**Actr6 (Actin related protein 6), Rattus norvegicus [A0A8I6AE58]**

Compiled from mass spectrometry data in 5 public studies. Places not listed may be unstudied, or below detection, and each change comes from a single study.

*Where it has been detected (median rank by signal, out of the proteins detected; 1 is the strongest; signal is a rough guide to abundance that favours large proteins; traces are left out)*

- R28 cells | rank 2700 of 4200 (1 study)
- spermatocytes | rank 3000 of 4300 (1 study)
- INS-1E cells | rank 5000 of 10000 (1 study)

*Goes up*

- membrane-enriched fraction of rat L6 myoblast cell line differentiated into myotubes; 3 days of differentiation vs undifferentiated myoblasts: 1.4x (n=3)

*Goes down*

- rat INS-1E insulinoma cells; thapsigargin 200 nM (16 h) vs untreated: 1.5x (n=2)
- rat INS-1E insulinoma cells; thapsigargin 200 nM (24 h) vs untreated: 1.5x (n=2)

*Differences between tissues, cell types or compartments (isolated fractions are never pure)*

- Rattus norvegicus INS-1E cells; cytoplasm vs total lysate: 1.6x lower (n=3)